Hspb7 Heat shock protein beta-7, Rattus norvegicus

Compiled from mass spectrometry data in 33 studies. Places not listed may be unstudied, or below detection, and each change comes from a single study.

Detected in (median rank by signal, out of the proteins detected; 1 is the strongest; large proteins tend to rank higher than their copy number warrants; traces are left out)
muscle | rank 200 of 1400 (1 study)
cardiomyocytes | rank 490 of 3500 (4 studies, 190 to 540)
skeletal muscle | rank 480 of 2600 (2 studies, 330 to 640)
plantaris muscle | rank 330 of 1100 (1 study)
heart | rank 460 of 2000 (12 studies, middle half 380 to 510)
right ventricle | rank 650 of 3200 (2 studies, 440 to 860)
primitive heart tube | rank 1000 of 7100 (1 study)
heart ventricle | rank 580 of 2100 (1 study)
heart left ventricle | rank 730 of 3300 (5 studies, 360 to 980)
left ventricle | rank 960 of 5400 (1 study)
right atrium | rank 1000 of 5700 (1 study)
left atrium | rank 1000 of 5600 (1 study)
bone marrow mesenchymal stromal cells | rank 1500 of 7300 (1 study)
atrial cardiomyocytes | rank 1600 of 4400 (1 study)

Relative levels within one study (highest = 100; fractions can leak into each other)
heart 100, skeletal muscle 86, testis 1
skeletal muscle 100, lung 4

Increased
heart tissue of rats; 15 days vs day of myocardial infarction, untreated: 1.9× (n=3)
hearts of young Sprague-Dawley rats, males and females pooled; doxorubicin vs saline: 2.1× (n=6)

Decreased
neonatal rat ventricular myocytes in culture; Tbx18 transduction vs GFP transduction: 1.6× (n=5)
primary cells from DMBA-induced mammary tumours of female Wistar rats, expanded in culture; 3D spheroid culture vs 2D monolayer culture: 10× (n=5)

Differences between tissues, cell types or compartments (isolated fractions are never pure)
Rattus norvegicus; cardiac fibroblasts vs cardiomyocytes: 29× lower (n=3)
femoral bone tissue of rats; defect callus with scaffold vs contralateral bone, diabetic rats, 21 days: 1.6× higher (n=4)
Rattus norvegicus; skeletal muscle vs liver, both fresh frozen: quantified only in muscle frozen (n=4)
Rattus norvegicus; leg muscle vs kidney: quantified only in leg muscle (n=4)